**Clec4d C-type lectin domain family 4 member D in Mus musculus**

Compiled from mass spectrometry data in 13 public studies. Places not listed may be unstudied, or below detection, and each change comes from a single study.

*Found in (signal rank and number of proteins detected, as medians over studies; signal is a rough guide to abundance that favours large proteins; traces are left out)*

lung neutrophils  rank 2600 of 4200 (1 study)
bone marrow-derived macrophages  rank 4000 of 7200 (2 studies, 3300 to 4600)
IMG microglial cells  rank 4600 of 7700 (2 studies, 4300 to 4800)

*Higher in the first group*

methyl beta-cyclodextrin (6 h) vs vehicle — membrane fraction of bone marrow cells from INR leukemic mice cultured ex vivo — 1.5x (n=3)
methyl beta-cyclodextrin (24 h) vs vehicle — membrane fraction of bone marrow cells from INR leukemic mice cultured ex vivo — 1.6x (n=3)
Compound 27 Elovl1 inhibitor (5 days) vs vehicle — cytoplasmic fraction of bone marrow cells from INR leukemic mice co-cultured with bone marrow endothelial cells — 2x (n=3)
Compound 27 Elovl1 inhibitor (7 days) vs vehicle — membrane fraction of bone marrow cells from INR leukemic mice co-cultured with bone marrow endothelial cells — 1.7x (n=3)
CpdA with LPS vs LPS alone — bone marrow-derived macrophages of C57BL/6 mice differentiated in culture with CSF1 — 3.3x (n=3)
LPS (24 h) vs untreated, in wild type cells — immortalized adult-derived mouse microglial (IMG) cells — 2.2x (n=3)
LPS (24 h) vs untreated, in Kdm5b knockout cells — immortalized adult-derived mouse microglial (IMG) cells — 2.1x (n=3)
LPS (12 h) vs untreated — immortalised bone marrow-derived macrophages (iBMDM) from mice, control sgRNA — 3.5x (n=4)
LPS (24 h) vs untreated — immortalized mouse macrophages (wild type) — quantified only in WT LPS 24 h (n=3)
Mycobacterium tuberculosis infection (MOI 5, 24 h) vs uninfected — J774.2 mouse macrophage cells — 3.7x (n=3)
LPS (100 ng/ml, 24 h) vs untrained — macrophages differentiated in culture from mouse Hoxb8 progenitors with M-CSF — 3.2x (n=4)
poly(I:C) (10 µg/ml, 24 h) vs untrained — macrophages differentiated in culture from mouse Hoxb8 progenitors with M-CSF — 2x (n=4)
IFN-γ and LPS (24 h) vs untreated — mouse RAW264.7 macrophage cell line — 2.1x (n=3, technical repeats)
LPS vs untreated, in ROSA control knockout cells — RAW264.7-Dox-Cas9 mouse macrophage cells with Cas9 induced by doxycycline — 4.5x (n=3)

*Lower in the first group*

interleukin-4 (24 h) vs untreated, in Kdm5b knockout cells — immortalized adult-derived mouse microglial (IMG) cells — 1.9x (n=3)